**Membrane-targeted versus untargeted BirA* labelling of sucrose-gradient fractions from cultured human cells**

Cultured human cells expressed a promiscuous biotin ligase (BirA*), either anchored to the plasma membrane by lipid-modification signals or untargeted. Cell material was fractionated on a sucrose density gradient, and biotinylated proteins were captured from the fractions on streptavidin beads and identified by mass spectrometry. The comparison asks which proteins are labelled specifically by the membrane-anchored enzyme.

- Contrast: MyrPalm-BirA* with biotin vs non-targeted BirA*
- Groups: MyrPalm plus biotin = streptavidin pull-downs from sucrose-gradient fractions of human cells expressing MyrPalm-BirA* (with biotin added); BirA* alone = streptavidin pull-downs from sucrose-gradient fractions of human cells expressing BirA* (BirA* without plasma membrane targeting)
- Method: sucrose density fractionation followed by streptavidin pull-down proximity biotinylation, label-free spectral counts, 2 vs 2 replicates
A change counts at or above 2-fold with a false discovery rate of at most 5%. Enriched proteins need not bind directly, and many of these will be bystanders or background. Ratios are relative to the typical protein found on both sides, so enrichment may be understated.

Of 870 proteins compared, 165 were enriched.

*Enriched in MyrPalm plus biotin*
SLC3A2: 7.3-fold, 2/2 agree.

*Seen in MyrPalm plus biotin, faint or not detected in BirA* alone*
AHNAK: 2/2 replicates; SLC12A7: 2/2 replicates; PLEC: 2/2 replicates; TFRC: 2/2 replicates; IGSF3: 2/2 replicates; ATP1A1: 2/2 replicates; ABCC1: 2/2 replicates; KCNK5: 2/2 replicates; ATP2B1: 2/2 replicates; MCAM: 2/2 replicates; EGFR: 2/2 replicates; EPB41L2: 2/2 replicates; DSG2: 2/2 replicates; SNAP23: 2/2 replicates; SLC1A5: 2/2 replicates; FLNA: 2/2 replicates; ABCC5: 2/2 replicates.
ALPK2: 2/2 replicates; PTPRF: 2/2 replicates; TRPM7: 2/2 replicates; CEMIP2: 2/2 replicates; ZDHHC5: 2/2 replicates; STEAP4: 2/2 replicates; SLC4A7: 2/2 replicates; ROBO1: 2/2 replicates; CXADR: 2/2 replicates; PLD1: 2/2 replicates; SLC30A1: 2/2 replicates; VANGL1: 2/2 replicates; HLA-A: 2/2 replicates; SLC12A2: 2/2 replicates; IGF2R: 2/2 replicates; EPB41: 2/2 replicates; ITGB1: 2/2 replicates.
LYN: 2/2 replicates; ADCY9: 2/2 replicates; MYOF: 2/2 replicates; HADHA: 2/2 replicates; EPHA2: 2/2 replicates; SLC16A1: 2/2 replicates; GNAI3: 2/2 replicates; HECW2: 2/2 replicates; PKP4: 2/2 replicates; PLXNB2: 2/2 replicates; OLR1: 2/2 replicates; RPL3: 2/2 replicates; TMEM51: 2/2 replicates; ATP13A3: 2/2 replicates; SHANK2: 2/2 replicates; IARS2: 2/2 replicates; SLC22A5: 2/2 replicates.
KIAA1549: 2/2 replicates; ALCAM: 2/2 replicates; YES1: 2/2 replicates; SH3RF2: 2/2 replicates; BSG: 2/2 replicates; ADCY3: 2/2 replicates; TUFM: 2/2 replicates; SCRIB: 2/2 replicates; DLG1: 2/2 replicates; BASP1: 2/2 replicates; SLC5A3: 2/2 replicates; JUP: 2/2 replicates; CD44: 2/2 replicates; LNPEP: 2/2 replicates; EPB41L1: 2/2 replicates; SLC20A1: 2/2 replicates; EPHB4: 2/2 replicates.
ZNF625: 2/2 replicates; MPP7: 2/2 replicates; GPRC5A: 2/2 replicates; FLVCR1: 2/2 replicates; MARVELD2: 2/2 replicates; FARP1: 2/2 replicates; COL9A1: 2/2 replicates; SLC39A14: 2/2 replicates; SLC39A6: 2/2 replicates; SLC16A3: 2/2 replicates; SLC39A10: 2/2 replicates; STOM: 2/2 replicates; ROR2: 2/2 replicates; RAP1A: 2/2 replicates; FLOT1: 2/2 replicates; NECTIN2: 2/2 replicates; ADAM15: 2/2 replicates.
ALDH18A1: 2/2 replicates; PODXL: 2/2 replicates; EFR3A: 2/2 replicates; NOTCH1: 2/2 replicates; ACAT1: 2/2 replicates; FH: 2/2 replicates; TM9SF3: 2/2 replicates; SLC26A6: 2/2 replicates; ALDH1B1: 2/2 replicates; RAB10: 2/2 replicates; PCDHB7: 2/2 replicates; SLCO4A1: 2/2 replicates; SLC4A2: 2/2 replicates; SLITRK4: 2/2 replicates; VDAC1: 2/2 replicates; SLC20A2: 2/2 replicates; SERPINH1: 2/2 replicates.
CTNND1: 2/2 replicates; SLC12A4: 2/2 replicates; PHGDH: 2/2 replicates; SLC7A6: 2/2 replicates; CNP: 2/2 replicates; PANX1: 2/2 replicates; SLC38A1: 2/2 replicates; ICAM1: 2/2 replicates; ABCD3: 2/2 replicates; HLA-C: 2/2 replicates; SLC38A2: 2/2 replicates; FERMT2: 2/2 replicates; RAB13: 2/2 replicates; ITGB5: 2/2 replicates; SCARB1: 2/2 replicates; LYPLA2: 2/2 replicates; VAMP2: 2/2 replicates.
STEAP3: 2/2 replicates; SLC6A6: 2/2 replicates; EFNB1: 2/2 replicates; SLC29A1: 2/2 replicates; CD276: 2/2 replicates; CCT7: 2/2 replicates; SLC25A6: 2/2 replicates; IPO5: 2/2 replicates; CBARP: 2/2 replicates; BDKRB2: 2/2 replicates; RELL1: 2/2 replicates; ANKH: 2/2 replicates; YKT6: 2/2 replicates; VAMP3: 2/2 replicates; SLC6A8: 2/2 replicates; SLC25A3: 2/2 replicates; SLC1A3: 2/2 replicates.
BST2: 2/2 replicates; HDHD5: 2/2 replicates; RAB7A: 2/2 replicates; SLC25A5: 2/2 replicates; SLC7A2: 2/2 replicates; LSR: 2/2 replicates; CSPG4: 2/2 replicates; HLA-B: 2/2 replicates; HLA-H: 2/2 replicates; C5AR1: 2/2 replicates; MEGF9: 2/2 replicates; PRDX1: 2/2 replicates; CD46: 2/2 replicates; TNFRSF10B: 2/2 replicates; SLC6A15: 2/2 replicates; RALB: 2/2 replicates; RHBDF2: 2/2 replicates.
SLC7A1: 2/2 replicates; MPZL1: 2/2 replicates; SLC1A4: 2/2 replicates; SOAT1: 2/2 replicates; RAP2C: 2/2 replicates; ECHS1: 2/2 replicates; L2HGDH: 2/2 replicates; MDFIC: 2/2 replicates; SLC22A4: 2/2 replicates; KIRREL1: 2/2 replicates; HSD17B10: 2/2 replicates.

The untargeted-enzyme pull-downs recovered few proteins, so many plasma membrane proteins appear only with the anchored enzyme. These include SLC12A7, ATP1A1, ATP2B1, ABCC1, EGFR, MCAM, KCNK5 and IGSF3. The membrane-associated kinase YES1 and the cytoskeletal linkers plectin and EPB41L2 are also among them.